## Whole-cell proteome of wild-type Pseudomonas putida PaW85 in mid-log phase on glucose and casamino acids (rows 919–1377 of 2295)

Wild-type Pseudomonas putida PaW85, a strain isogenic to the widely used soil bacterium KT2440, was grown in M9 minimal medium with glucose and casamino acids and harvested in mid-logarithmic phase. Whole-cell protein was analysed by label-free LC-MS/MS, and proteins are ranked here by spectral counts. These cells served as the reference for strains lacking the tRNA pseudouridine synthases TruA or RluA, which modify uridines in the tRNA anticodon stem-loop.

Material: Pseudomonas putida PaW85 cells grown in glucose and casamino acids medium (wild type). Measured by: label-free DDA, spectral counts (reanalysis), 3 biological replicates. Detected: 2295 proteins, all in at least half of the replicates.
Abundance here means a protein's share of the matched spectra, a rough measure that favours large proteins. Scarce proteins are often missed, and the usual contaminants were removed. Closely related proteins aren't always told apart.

| gene name | name | share (%) |
| --- | --- | --- |
| A3L25_023305 | Glycine cleavage system transcriptional repressor | 0.026 |
| lexA | LexA repressor | 0.026 |
| BGP82_10750 | ATPase | 0.026 |
| EFK07_31575 | PAS domain S-box protein | 0.026 |
| JEU22_19685 | Histidine kinase | 0.026 |
| HB13667_21345 | Putative glucose-6-phosphate 1-epimerase | 0.026 |
| PPTS312_13700 | Cro/Cl family transcriptional regulator | 0.026 |
| H0H12_07715 | DUF2797 domain-containing protein | 0.026 |
| H0H12_28075 | Glutathione S-transferase | 0.026 |
| H0H12_08775 | Aminopeptidase P family protein | 0.026 |
| nusB | Transcription antitermination protein NusB | 0.026 |
| BGP80_22345 | RNA polymerase sigma factor | 0.026 |
| BGP82_04620 | Deoxyguanosinetriphosphate triphosphohydrolase | 0.026 |
| JEU22_27605 | Glycosyltransferase family 2 protein | 0.026 |
| A3L25_007240 | Polysaccharide biosynthesis protein | 0.026 |
| H0H12_06960 | TonB-dependent siderophore receptor | 0.026 |
| BGP82_00830 | ClpV1 family T6SS ATPase | 0.026 |
| JEU22_18670 | HugZ family protein | 0.026 |
| JEU22_08480 | HDOD domain-containing protein | 0.026 |
| A0A1X1AE12 | Arsenate reductase | 0.026 |
| A3L25_000575 | Uncharacterized protein | 0.026 |
| ID616_03005 | Riboflavin synthase | 0.026 |
| BGP82_15400 | Hydrolase | 0.026 |
| JEU22_22000 | 2-hydroxyacid dehydrogenase | 0.026 |
| JEU22_09020 | Peptidase M14 domain-containing protein | 0.026 |
| JEU22_23570 | Methyl-accepting chemotaxis protein | 0.026 |
| H0H12_11775 | Delta(1)-pyrroline-2-carboxylate/Delta(1)-piperideine-2-carboxylate reductase | 0.026 |
| BGP82_23030 | Glutamate dehydrogenase | 0.026 |
| JEU22_27345 | Nucleotidyltransferase family protein | 0.026 |
| JEU22_12765 | YceI family protein | 0.026 |
| H0H12_12725 | L-serine ammonia-lyase | 0.026 |
| B8W72_27930 | Cold shock domain protein CspD | 0.026 |
| pqqC | Pyrroloquinoline-quinone synthase | 0.026 |
| M8C81_12485 | Putative beta-barrel assembly-enhancing protease | 0.026 |
| H0H12_23155 | OmpA family protein | 0.026 |
| JEU22_24850 | hydroxymethylglutaryl-CoA lyase | 0.026 |
| JEU22_25515 | Lipoprotein-releasing ABC transporter permease subunit | 0.026 |
| JEU22_16975 | OmpA family protein | 0.026 |
| M8C81_11860 | FMN-binding glutamate synthase family protein | 0.026 |
| BGP82_10545 | 2-octaprenyl-3-methyl-6-methoxy-1,4-benzoquinol hydroxylase | 0.026 |
| EDF85_1617 | 3-oxoacyl-[acyl-carrier-protein] reductase | 0.026 |
| PPTS312_21550 | tRNA-(Ms[2]io[6]A)-hydroxylase | 0.025 |
| ID616_22690 | Aspartyl beta-hydroxylase | 0.025 |
| JEU22_13530 | Uncharacterized protein | 0.025 |
| ttg2F | BolA family protein | 0.025 |
| pgk | Phosphoglycerate kinase | 0.025 |
| leuD | 3-isopropylmalate dehydratase small subunit | 0.025 |
| uvrB | UvrABC system protein B | 0.025 |
| M8C81_05565 | Chemotaxis protein CheA | 0.025 |
| H0H12_26215 | Hemerythrin domain-containing protein | 0.025 |
| B7H17_05470 | 30S ribosomal protein S1 | 0.025 |
| JEU22_25960 | Zinc-ribbon domain-containing protein | 0.025 |
| H0H12_12245 | RidA family protein | 0.025 |
| metXS | Homoserine O-succinyltransferase | 0.025 |
| JEU22_08395 | Phosphate-binding protein | 0.025 |
| BGP82_15245 | Lactoylglutathione lyase | 0.025 |
| PPTS312_00330 | Spore protein YkvP/CgeB glycosyl transferase-like domain-containing protein | 0.025 |
| JEU22_31150 | D-2-hydroxyglutarate dehydrogenase | 0.025 |
| BGP82_20410 | Probable transcriptional regulatory protein BGP82_20410 | 0.025 |
| BGP82_24375 | Spermidine/putrescine ABC transporter substrate-binding protein | 0.025 |
| JEU22_10430 | Secreted protein | 0.025 |
| A3L25_009670 | DNA-binding protein HU-beta | 0.025 |
| JEU22_11835 | Heat shock protein 15 | 0.025 |
| glnD | Bifunctional uridylyltransferase/uridylyl-removing enzyme | 0.025 |
| artM_2 | Amino acid ABC transporter ATP-binding protein | 0.025 |
| BGP84_26270 | TetR family transcriptional regulator | 0.025 |
| ligA | DNA ligase | 0.025 |
| BL240_23855 | fumarylacetoacetase | 0.025 |
| BGP82_07165 | SAM-dependent methyltransferase | 0.025 |
| JEU22_07000 | Nuclear transport factor 2 family protein | 0.025 |
| BGP82_06160 | Pseudouridine synthase | 0.025 |
| hslV | ATP-dependent protease subunit HslV | 0.025 |
| H0H12_03275 | NAD(P)-dependent alcohol dehydrogenase | 0.024 |
| H0H12_26170 | GNAT family N-acetyltransferase | 0.024 |
| ybaK | Cys-tRNA(Pro)/Cys-tRNA(Cys) deacylase | 0.024 |
| BGP82_01720 | FadR family transcriptional regulator | 0.024 |
| JEU22_07445 | Beta-lactamase | 0.024 |
| queE | 7-carboxy-7-deazaguanine synthase | 0.024 |
| H0H12_20425 | ABC transporter substrate-binding protein | 0.024 |
| H0H12_02240 | NAD(P)/FAD-dependent oxidoreductase | 0.023 |
| JEU22_10420 | Peptidase inhibitor I78 family protein | 0.023 |
| cph2_13 | cyclic-guanylate-specific phosphodiesterase | 0.023 |
| exbD_2 | Tol-Pal system protein TolR | 0.023 |
| JEU22_15615 | DUF4398 domain-containing protein | 0.023 |
| M8C81_16160 | ABC transporter substrate-binding protein | 0.023 |
| gpsA | Glycerol-3-phosphate dehydrogenase | 0.023 |
| EFK07_08150 | EstA family serine hydrolase | 0.023 |
| BGP82_08330 | UPF0246 protein BGP82_08330 | 0.023 |
| H0H12_28260 | NAD(P) transhydrogenase subunit alpha part 1 | 0.023 |
| rnt | Ribonuclease T | 0.023 |
| fusB | Elongation factor G | 0.023 |
| BGP82_11915 | FAD-dependent oxidoreductase | 0.023 |
| M8C81_17845 | SpoVR family protein | 0.023 |
| JEU22_24630 | Dienelactone hydrolase family protein | 0.023 |
| BL240_26740 | Heme chaperone HemW | 0.023 |
| apt | Adenine phosphoribosyltransferase | 0.023 |
| BGP82_07770 | Methyltransferase | 0.023 |
| BGP82_08455 | LysR family transcriptional regulator | 0.023 |
| murD | UDP-N-acetylmuramoylalanine--D-glutamate ligase | 0.023 |
| B8W72_08695 | Ubiquinol-cytochrome c reductase iron-sulfur subunit | 0.023 |
| PPTS312_40880 | Magnesium transporter MgtE | 0.023 |
| gluQRS | Glutamyl-Q tRNA(Asp) synthetase | 0.023 |
| BGP82_08695 | GTP-binding protein | 0.023 |
| H0H12_24815 | Chemotaxis protein CheV | 0.023 |
| BGP80_08325 | HTH-type transcriptional regulator HexR | 0.023 |
| rfbD_3 | dTDP-4-dehydrorhamnose reductase | 0.023 |
| BGP82_19320 | Putative HNH nuclease YajD | 0.023 |
| JEU22_26630 | High-affinity zinc uptake system protein ZnuA | 0.023 |
| pth | Peptidyl-tRNA hydrolase | 0.023 |
| JEU22_20730 | Methyl-accepting chemotaxis protein | 0.023 |
| H0H12_05830 | Quorum-sensing-regulated virulence factor family protein | 0.023 |
| C1S65_15480 | Peptidyl-prolyl cis-trans isomerase | 0.023 |
| ID616_00775 | Cytochrome c4 | 0.023 |
| mltG | Endolytic murein transglycosylase | 0.023 |
| B8W72_28320 | Gamma carbonic anhydrase family protein | 0.023 |
| BGP80_20040 | Porin | 0.023 |
| BGP82_06030 | Polyphosphate:AMP phosphotransferase | 0.023 |
| BGP82_24720 | Glucosyltransferase I RfaG | 0.023 |
| PPTS312_39700 | TetR family transcriptional regulator | 0.023 |
| BGP82_17195 | Uncharacterized protein | 0.023 |
| hisH1 | Imidazole glycerol phosphate synthase subunit HisH | 0.023 |
| GN299_20750 | Transcriptional regulator | 0.023 |
| H0H12_15855 | Endonuclease | 0.023 |
| BGP82_15490 | DUF1883 domain-containing protein | 0.023 |
| folM | Dihydromonapterin reductase | 0.023 |
| secY | Protein translocase subunit SecY | 0.023 |
| H0H12_24355 | SIMPL domain-containing protein | 0.022 |
| H0H12_26500 | Catalase | 0.022 |
| KF715C_ch14940 | dTDP-glucose 4,6-dehydratase | 0.022 |
| ispF | 2-C-methyl-D-erythritol 2,4-cyclodiphosphate synthase | 0.022 |
| fdxB | 2Fe-2S ferredoxin | 0.022 |
| B8W72_07620 | Erythrose-4-phosphate dehydrogenase | 0.022 |
| trpS | Tryptophan--tRNA ligase | 0.022 |
| B8W72_14415 | 16S rRNA (cytosine(967)-C(5))-methyltransferase | 0.022 |
| PPTS312_49310 | Magnesium and cobalt efflux protein CorC | 0.022 |
| ptsN | Nitrogen regulatory protein | 0.022 |
| M8C81_18670 | 16S rRNA methyltransferase | 0.022 |
| BGP82_21530 | LPS export ABC transporter permease LptG | 0.022 |
| H0H12_09825 | SPOR domain-containing protein | 0.022 |
| JEU22_25860 | LD-carboxypeptidase | 0.022 |
| H0H12_14015 | 3-oxoadipate CoA-transferase | 0.022 |
| M8C81_06200 | DUF5064 family protein | 0.022 |
| pepA_2 | Probable cytosol aminopeptidase | 0.022 |
| BGP80_11140 | Flagellar motor switch protein FliM | 0.022 |
| B8W72_28165 | Spermidine/putrescine ABC transporter substrate-binding protein | 0.022 |
| PPTS312_50120 | Azurin | 0.022 |
| KF715C_ch56180 | Methionine biosynthesis protein MetW | 0.022 |
| ppnP | Pyrimidine/purine nucleoside phosphorylase | 0.022 |
| H0H12_20500 | DUF4892 domain-containing protein | 0.022 |
| radA | DNA repair protein RadA | 0.022 |
| EFK07_09605 | Uncharacterized protein | 0.022 |
| BL240_25220 | Phosphate starvation-inducible protein PsiF | 0.022 |
| JEU22_13525 | cyclic-guanylate-specific phosphodiesterase | 0.022 |
| BGP82_20420 | FmdB family regulatory protein | 0.022 |
| A3L25_000045 | DNA binding protein | 0.022 |
| M8C81_23260 | Esterase | 0.021 |
| bkdA2 | 2-oxoisovalerate dehydrogenase subunit beta | 0.021 |
| H0H12_11815 | Efflux transporter outer membrane subunit | 0.021 |
| B8W72_08320 | Cell division protein DedD | 0.021 |
| M8C81_18840 | Precorrin-2 C(20)-methyltransferase | 0.021 |
| Q9Z427 | Nucleotide-binding protein in ptsO 5'region | 0.021 |
| BGP82_28945 | Glyoxylate/hydroxypyruvate reductase B | 0.021 |
| H0H12_25755 | FadR family transcriptional regulator | 0.021 |
| queC | 7-cyano-7-deazaguanine synthase | 0.021 |
| BGP84_18860 | Transcriptional regulator | 0.021 |
| JEU22_25125 | Type 1 glutamine amidotransferase domain-containing protein | 0.021 |
| JEU22_15525 | Lipoprotein | 0.021 |
| H0H12_19615 | Glycosyl transferase family protein | 0.021 |
| C2H86_13955 | TetR/AcrR family transcriptional regulator | 0.021 |
| H0H12_05305 | CoA transferase | 0.021 |
| JEU22_28975 | Oxidase | 0.021 |
| P3W50_07290 | NAD(P)-dependent oxidoreductase | 0.02 |
| PPTS312_08300 | lipopolysaccharide heptosyltransferase II | 0.02 |
| algA_1 | Alginate biosynthesis protein AlgA | 0.02 |
| minE | Cell division topological specificity factor | 0.02 |
| JEU22_27355 | Alpha/beta hydrolase family protein | 0.02 |
| erpA | Iron-sulfur cluster insertion protein ErpA | 0.02 |
| trmJ | tRNA (cytidine/uridine-2'-O-)-methyltransferase TrmJ | 0.02 |
| BGP82_06010 | BolA family transcriptional regulator | 0.02 |
| GN299_27170 | D-alanyl-D-alanine endopeptidase | 0.02 |
| A0A059URQ7 | Uncharacterized protein | 0.02 |
| BGP82_23835 | Riboflavin biosynthesis protein RibD | 0.02 |
| H0H12_28470 | Uncharacterized protein | 0.02 |
| JEU22_21120 | Flagellar protein FlgN | 0.02 |
| BL240_27925 | HlyC/CorC family transporter | 0.02 |
| secB | Protein-export protein SecB | 0.02 |
| H0H12_01825 | HutD family protein | 0.02 |
| H0H12_04870 | NAD(P)-dependent oxidoreductase | 0.02 |
| H0H12_00925 | CDP-6-deoxy-delta-3,4-glucoseen reductase | 0.02 |
| JEU22_16530 | TetR family transcriptional regulator | 0.02 |
| BGP82_23445 | Aspartate aminotransferase family protein | 0.02 |
| JEU22_16650 | Peptidoglycan DD-metalloendopeptidase family protein | 0.02 |
| cmoB | tRNA U34 carboxymethyltransferase | 0.02 |
| H0H12_08190 | Molybdopterin molybdenumtransferase | 0.02 |
| PPTS312_49020 | Acyl-CoA thioesterase 2 | 0.02 |
| A3L25_007790 | Large ribosomal RNA subunit accumulation protein YceD | 0.02 |
| JEU22_12730 | ABC transporter substrate-binding protein | 0.02 |
| BGP82_22460 | DNA-binding transcriptional regulator FruR | 0.02 |
| C1S65_19015 | Topoisomerase II | 0.02 |
| M8C81_09115 | Acetyl-CoA C-acyltransferase family protein | 0.02 |
| JEU22_25465 | DEAD/DEAH box helicase | 0.02 |
| trpA | Tryptophan synthase alpha chain | 0.02 |
| BGP82_09290 | Uncharacterized protein | 0.02 |
| JEU22_20465 | histidine kinase | 0.02 |
| B8W72_01635 | Hydrolase TatD | 0.02 |
| EDF85_1764 | Septum site-determining protein MinD | 0.02 |
| H0H12_09745 | LysR family transcriptional regulator | 0.02 |
| BGP82_21120 | Fis family transcriptional regulator | 0.02 |
| H0H12_26390 | NAD-dependent epimerase/dehydratase family protein | 0.02 |
| JEU22_11635 | CBS domain-containing protein | 0.02 |
| pncB_1 | Nicotinate phosphoribosyltransferase | 0.02 |
| JEU22_24910 | Acyl-CoA synthetase | 0.02 |
| PPUN14671_49490 | TonB-dependent receptor | 0.02 |
| gacA | Response regulator GacA | 0.02 |
| H0H12_08700 | Uncharacterized protein | 0.02 |
| H0H12_15875 | AP endonuclease | 0.02 |
| pyrF | Orotidine 5'-phosphate decarboxylase | 0.02 |
| BL240_00295 | DUF4276 domain-containing protein | 0.02 |
| aroE_4 | Shikimate dehydrogenase (NADP(+)) | 0.02 |
| H0H12_16480 | Zinc-dependent alcohol dehydrogenase family protein | 0.02 |
| H0H12_20195 | Helix-turn-helix domain-containing protein | 0.02 |
| H0H12_24925 | PAS domain-containing methyl-accepting chemotaxis protein | 0.02 |
| bioA_1 | Adenosylmethionine-8-amino-7-oxononanoate aminotransferase | 0.02 |
| mnmA | tRNA-specific 2-thiouridylase MnmA | 0.02 |
| BGP82_07605 | Signal peptidase I | 0.02 |
| fliA | RNA polymerase sigma factor FliA | 0.02 |
| BGP82_09860 | Putative glucose-6-phosphate 1-epimerase | 0.02 |
| ID616_23860 | Amino acid ABC transporter ATP-binding protein | 0.02 |
| ID616_22250 | AraC family transcriptional regulator | 0.02 |
| BL240_12295 | Amino acid ABC transporter | 0.02 |
| BL240_00280 | Cold-shock protein | 0.019 |
| M8C81_03145 | histidine kinase | 0.019 |
| rpoZ | DNA-directed RNA polymerase subunit omega | 0.019 |
| nuoE | NADH-quinone oxidoreductase subunit E | 0.019 |
| C1S65_14195 | Saccharopine dehydrogenase | 0.019 |
| JEU22_31180 | DUF2059 domain-containing protein | 0.019 |
| H0H12_16215 | Efflux RND transporter periplasmic adaptor subunit | 0.019 |
| H0H12_21280 | PhzF family phenazine biosynthesis protein | 0.019 |
| JEU22_19530 | Glycosyltransferase | 0.019 |
| JEU22_17535 | MdtA/MuxA family multidrug efflux RND transporter periplasmic adaptor subunit | 0.019 |
| PPTS312_48330 | Pyruvate dehydrogenase complex repressor | 0.019 |
| H0H12_15800 | histidine kinase | 0.019 |
| BL240_26870 | Histidine kinase | 0.019 |
| BGP82_29615 | BON domain-containing protein | 0.018 |
| BGP82_23055 | Homocysteine methyltransferase | 0.018 |
| JEU22_08975 | Response regulator | 0.018 |
| JEU22_12235 | Glutathione S-transferase family protein | 0.018 |
| dcd | dCTP deaminase | 0.018 |
| ddlB | D-alanine--D-alanine ligase | 0.018 |
| pdxA1 | 4-hydroxythreonine-4-phosphate dehydrogenase | 0.018 |
| BGP82_04530 | Molybdenum cofactor biosynthesis protein B | 0.018 |
| BGP82_25350 | HTH-type transcriptional regulatory protein TyrR | 0.018 |
| BL240_27320 | TIGR02449 family protein | 0.018 |
| BGP82_05040 | Protein OrfX2/OrfX3/P47 domain-containing protein | 0.018 |
| BL240_27465 | DUF484 family protein | 0.018 |
| JEU22_09270 | ABC transporter substrate-binding protein | 0.018 |
| H0H12_14185 | Lipid A deacylase | 0.018 |
| BGP82_11885 | Toluene tolerance protein | 0.018 |
| JEU22_32040 | SCO family protein | 0.018 |
| JEU22_17145 | S49 family peptidase | 0.018 |
| BGP82_22975 | Protein YjdM | 0.018 |
| aroK | Shikimate kinase | 0.018 |
| B8W72_07965 | tRNA threonylcarbamoyladenosine biosynthesis protein TsaE | 0.018 |
| lpxL | Lipid A biosynthesis acyltransferase | 0.018 |
| JEU22_30420 | Alpha-1,4 glucan phosphorylase | 0.018 |
| HX798_05800 | Outer membrane protein transport protein | 0.018 |
| M8C81_11200 | Type 1 glutamine amidotransferase domain-containing protein | 0.018 |
| H0H12_01240 | Fumarylacetoacetate hydrolase family protein | 0.018 |
| betB_1 | Betaine aldehyde dehydrogenase | 0.018 |
| ntrC_1 | DNA-binding transcriptional regulator NtrC | 0.018 |
| A3L25_005085 | Response regulator | 0.018 |
| H0H12_02130 | Acyl-CoA thioesterase | 0.018 |
| P3W50_14780 | Glucose-6-phosphate isomerase | 0.018 |
| BGP82_18500 | Flagellar M-ring protein | 0.018 |
| JEU22_23410 | HAD-IA family hydrolase | 0.018 |
| H0H12_09225 | ATP-dependent zinc protease | 0.018 |
| H0H12_11465 | DNA 3'-5' helicase | 0.018 |
| H0H12_16050 | LacI family DNA-binding transcriptional regulator | 0.018 |
| lolD | Lipoprotein-releasing system ATP-binding protein LolD | 0.018 |
| JEU22_15195 | DUF2066 domain-containing protein | 0.018 |
| H0H12_28030 | Transcriptional regulator | 0.018 |
| JEU22_24405 | Acyl-CoA/acyl-ACP dehydrogenase | 0.018 |
| H0H12_27670 | Response regulator | 0.018 |
| JEU22_32070 | EAL domain-containing protein | 0.018 |
| BGP82_05110 | Dihydrofolate synthase/folylpolyglutamate synthase | 0.018 |
| GN299_32445 | Uncharacterized protein | 0.018 |
| M8C81_10950 | ClpXP protease specificity-enhancing factor | 0.018 |
| M8C81_10895 | Alpha/beta fold hydrolase | 0.018 |
| H0H12_23490 | Helix-turn-helix transcriptional regulator | 0.017 |
| pcnB | Poly(A) polymerase I | 0.017 |
| H0H12_04095 | Flavodoxin | 0.017 |
| A0A1X0ZD35 | Aminopyrimidine aminohydrolase | 0.017 |
| BL240_27670 | Cytochrome C | 0.017 |
| PPUN14671_11260 | Bifunctional protein PutA | 0.017 |
| grxC_2 | Glutaredoxin | 0.017 |
| H0H12_03815 | OmpA family protein | 0.017 |
| PPTS312_22740 | 6-carboxy-5,6,7,8-tetrahydropterin synthase | 0.017 |
| JEU22_21830 | histidine kinase | 0.017 |
| BL240_05090 | RNA polymerase subunit sigma | 0.017 |
| C2H86_24635 | Amino acid ABC transporter ATP-binding protein | 0.017 |
| miaA | tRNA dimethylallyltransferase | 0.017 |
| JEU22_06245 | TetR/AcrR family transcriptional regulator | 0.017 |
| GN299_26945 | Glycine zipper 2TM domain-containing protein | 0.017 |
| ID616_06900 | phosphoglycolate phosphatase | 0.017 |
| JEU22_27500 | Universal stress protein | 0.017 |
| B7H17_22330 | Biotin carboxylase | 0.017 |
| rlmB | 23S rRNA (guanosine-2'-O-)-methyltransferase RlmB | 0.017 |
| flgH | Flagellar L-ring protein | 0.017 |
| PPTS312_49280 | DUF1820 family protein | 0.017 |
| ppc | Phosphoenolpyruvate carboxylase | 0.017 |
| BL240_00305 | Uncharacterized protein | 0.017 |
| JEU22_19795 | ParA family protein | 0.017 |
| BGP82_10955 | Ribosomal RNA small subunit methyltransferase D | 0.017 |
| KF715C_ch9930 | BadM/Rrf2 family transcriptional regulator | 0.017 |
| smc | Chromosome partition protein Smc | 0.017 |
| BGP82_22845 | Hydrolase | 0.017 |
| H0H12_20440 | ABC-type dipeptide transporter | 0.017 |
| JEU22_31480 | Cold-shock protein | 0.017 |
| recJ | Single-stranded-DNA-specific exonuclease RecJ | 0.017 |
| BGP84_03325 | CreA protein | 0.017 |
| H0H12_08270 | PasA protein | 0.017 |
| BGP82_12440 | Precorrin-3B C(17)-methyltransferase | 0.017 |
| H0H12_01550 | SPOR domain-containing protein | 0.017 |
| B8W72_01145 | Haloacid dehalogenase | 0.017 |
| BGP82_15975 | 4-alpha-glucanotransferase | 0.017 |
| BGP82_12935 | GNAT family N-acetyltransferase | 0.017 |
| H0H12_17325 | Fumarylacetoacetate hydrolase family protein | 0.017 |
| M8C81_05180 | C-type cytochrome | 0.017 |
| rimP | Ribosome maturation factor RimP | 0.017 |
| BL240_03690 | Glycine/betaine ABC transporter substrate-binding protein | 0.017 |
| JEU22_31115 | Histidinol-phosphatase | 0.017 |
| GN299_30035 | TetR family transcriptional regulator | 0.017 |
| JEU22_13015 | Carbon-nitrogen hydrolase family protein | 0.017 |
| ftsI | Peptidoglycan D,D-transpeptidase FtsI | 0.017 |
| BGP82_11250 | Potassium transporter KefA | 0.017 |
| PPUN14671_26460 | YCII-related domain-containing protein | 0.017 |
| H0H12_02510 | HDOD domain-containing protein | 0.017 |
| PPTS312_15580 | YaeQ family protein | 0.017 |
| moaC_2 | Cyclic pyranopterin monophosphate synthase | 0.017 |
| HB13667_05340 | dITP/XTP pyrophosphatase | 0.017 |
| KF715C_ch18960 | 3-sulfinopropanoyl-CoA desulfinase | 0.017 |
| BL240_19585 | Nucleoid-associated protein BL240_19585 | 0.017 |
| H0H12_25310 | Mechanosensitive ion channel family protein | 0.017 |
| uppS | Ditrans,polycis-undecaprenyl-diphosphate synthase ((2E,6E)-farnesyl-diphosphate specific) | 0.017 |
| BGP82_21095 | ABC transporter | 0.017 |
| JEU22_15385 | Aminotransferase | 0.017 |
| H4C47_18315 | HTH-type transcriptional regulator MetR | 0.017 |
| JEU22_16845 | cysteine desulfurase | 0.017 |
| AYO28_15615 | Allantoinase | 0.017 |
| M8C81_23385 | Glycosyltransferase family 2 protein | 0.017 |
| HB13667_20305 | GTP cyclohydrolase 1 type 2 homolog | 0.017 |
| M8C81_22690 | SDR family oxidoreductase | 0.017 |
| C2H86_01960 | Acetolactate synthase | 0.017 |
| JEU22_22035 | MBL fold metallo-hydrolase | 0.017 |
| ihfA | Integration host factor subunit alpha | 0.017 |
| BGP82_18475 | Anti-anti-sigma factor | 0.017 |
| serS | Serine--tRNA ligase | 0.017 |
| BGP82_07920 | ATP-binding protein | 0.017 |
| psd | Phosphatidylserine decarboxylase proenzyme | 0.017 |
| BGP82_26425 | Cytosine deaminase | 0.017 |
| hutI | Imidazolonepropionase | 0.017 |
| JEU22_09340 | Uncharacterized protein | 0.016 |
| H0H12_02365 | Metal ABC transporter ATPase | 0.016 |
| pcaD | 3-oxoadipate enol-lactonase | 0.016 |
| BL240_20620 | YecA family protein | 0.016 |
| M8C81_25360 | Smr/MutS family protein | 0.016 |
| C2H86_10190 | 3-oxoadipate CoA-transferase | 0.016 |
| prmB_1 | Ribosomal protein uL3 glutamine methyltransferase | 0.016 |
| JEU22_20270 | AGE family epimerase/isomerase | 0.016 |
| sutA | Transcriptional regulator SutA | 0.015 |
| H0H12_20865 | Xanthine dehydrogenase family protein molybdopterin-binding subunit | 0.015 |
| A3L25_019185 | MerR family transcriptional regulator | 0.015 |
| BGP82_21085 | Glycerol-3-phosphate dehydrogenase | 0.015 |
| KF715C_ch15090 | GDP-6-deoxy-D-lyxo-4-hexulose reductase | 0.015 |
| ID616_06940 | Membrane fusion protein (MFP) family protein | 0.015 |
| JEU22_09835 | YbaY family lipoprotein | 0.015 |
| gcvH_3 | Glycine cleavage system H protein | 0.015 |
| BGP82_29570 | 2-amino-4-hydroxy-6-hydroxymethyldihydropteridine pyrophosphokinase | 0.015 |
| JEU22_17350 | Glutathione peroxidase | 0.015 |
| PPTS312_49620 | Putative Fis-like DNA-binding protein | 0.015 |
| BGP82_21165 | NADPH-dependent ferric siderophore reductase | 0.015 |
| M8C81_12090 | DUF6231 family protein | 0.015 |
| msrA_2 | Peptide methionine sulfoxide reductase MsrA | 0.015 |
| PPUN14671_15090 | Methylaconitate Delta-isomerase PrpF | 0.015 |
| JEU22_15280 | Uncharacterized protein | 0.015 |
| H0H12_14045 | DUF560 domain-containing protein | 0.015 |
| KF715C_ch39190 | Glycogen debranching protein GlgX | 0.015 |
| BGP82_17900 | Cbb3-type cytochrome c oxidase subunit | 0.015 |
| BGP82_17330 | ACP phosphodiesterase | 0.015 |
| pilH | Twitching motility response regulator PilH | 0.015 |
| bamE | Outer membrane protein assembly factor BamE | 0.015 |
| BL240_21160 | DUF465 domain-containing protein | 0.015 |
| nudC | NAD-capped RNA hydrolase NudC | 0.015 |
| dnaG | DNA primase | 0.015 |
| H0H12_14135 | L-serine dehydratase | 0.015 |
| GN299_00455 | Flagellar hook protein FlgE | 0.015 |
| BGP82_11555 | 1-(5-phosphoribosyl)-5-((5-phosphoribosylamino)methylideneamino)imidazole-4-carboxamide isomerase | 0.015 |
| B7H17_20920 | serine O-acetyltransferase | 0.015 |
| aruC | Acetylornithine aminotransferase | 0.015 |
| BGP82_07280 | Flavohemoglobin expression-modulating QEGLA motif protein | 0.015 |
| B7H17_03510 | Cell shape-determining protein MreC | 0.015 |
| JEU22_26675 | Alanyl-tRNA editing protein | 0.015 |
| H0H12_11740 | gamma-glutamyl-gamma-aminobutyrate hydrolase | 0.015 |
| KF715C_ch14950 | Glycosyl transferase | 0.015 |
| JEU22_27755 | Response regulator transcription factor | 0.015 |
| H0H12_22350 | VWA domain-containing protein | 0.015 |
| JEU22_31950 | HAD family hydrolase | 0.015 |
| M8C81_26160 | Peroxiredoxin | 0.015 |
| BGP82_11910 | Aldo/keto reductase | 0.015 |
| JEU22_15755 | Uncharacterized protein | 0.015 |
| BGP82_09785 | Oxaloacetate decarboxylase subunit alpha | 0.015 |
| HB13667_09435 | glutaryl-CoA dehydrogenase (ETF) | 0.015 |
| hemA | Glutamyl-tRNA reductase | 0.015 |
| recF | DNA replication and repair protein RecF | 0.015 |
| aguA_4 | Agmatine deiminase | 0.015 |
| JEU22_22005 | Fatty acid--CoA ligase | 0.015 |
| B8W72_26980 | Pyridoxal phosphate homeostasis protein | 0.015 |
| M8C81_11885 | C4-dicarboxylate transport sensor protein DctB | 0.015 |
| BGP82_24705 | Lipopolysaccharide kinase | 0.015 |
| H0H12_16410 | Tyrosine-type recombinase/integrase | 0.015 |
| BGP82_06490 | Sorbitol dehydrogenase | 0.015 |
| A3L25_008665 | TetR family transcriptional regulator | 0.015 |
| BGP82_25355 | Thioesterase | 0.015 |
| H0H12_11950 | ABC transporter substrate-binding protein | 0.015 |
| H4C47_17295 | UPF0250 protein H4C47_17295 | 0.015 |
| H0H12_18370 | Uncharacterized protein | 0.014 |
| GN299_24365 | SEC-C domain-containing protein | 0.014 |
| GN299_32460 | Uncharacterized protein | 0.014 |
| B8W72_06270 | Aldehyde dehydrogenase | 0.014 |
| IR015_06060 | Anti-sigma factor | 0.014 |
| GN299_00495 | Flagellar hook-associated protein 3 | 0.014 |
| B8W72_06160 | Stress response translation initiation inhibitor YciH | 0.014 |
| hflX | GTPase HflX | 0.014 |
| rpmH | Large ribosomal subunit protein bL34 | 0.014 |
| H0H12_21075 | GntR family transcriptional regulator | 0.014 |
| JEU22_09975 | PLP-dependent aminotransferase family protein | 0.014 |
| H0H12_07990 | Alpha/beta fold hydrolase | 0.014 |
| HX798_11860 | Acetyltransferase-like protein | 0.014 |
| BGP82_01325 | TetR family transcriptional regulator | 0.014 |
| BGP82_05785 | NADP-dependent oxidoreductase | 0.014 |
| pdxH | Pyridoxine/pyridoxamine 5'-phosphate oxidase | 0.014 |
| M8C81_10480 | Tellurite resistance TerB family protein | 0.014 |
| astD | N-succinylglutamate 5-semialdehyde dehydrogenase | 0.014 |
| ID616_05335 | Porin | 0.014 |
| HB13667_27455 | Cystathionine beta-lyase | 0.014 |
| BGP80_20185 | DUF1315 family protein | 0.014 |
| CRX57_15775 | Biotin carboxylase | 0.014 |
| glyQ | Glycine--tRNA ligase alpha subunit | 0.014 |
| rph | Ribonuclease PH | 0.014 |
| M8C81_10345 | DNA-3-methyladenine glycosylase I | 0.014 |
| JEU22_26585 | diguanylate cyclase | 0.014 |
| H0H12_28155 | Retention module-containing protein | 0.014 |
| PSEMO_15060 | Succinate dehydrogenase hydrophobic membrane anchor subunit | 0.014 |
| dut | Deoxyuridine 5'-triphosphate nucleotidohydrolase | 0.014 |
| JEU22_22785 | Pyridoxal phosphate-dependent aminotransferase | 0.014 |
| BGP84_20600 | 7,8-dihydroneopterin aldolase | 0.014 |
| lysA | Diaminopimelate decarboxylase | 0.014 |
| H0H12_11785 | HAAAP family serine/threonine permease | 0.014 |
| JEU22_32060 | MliC family protein | 0.014 |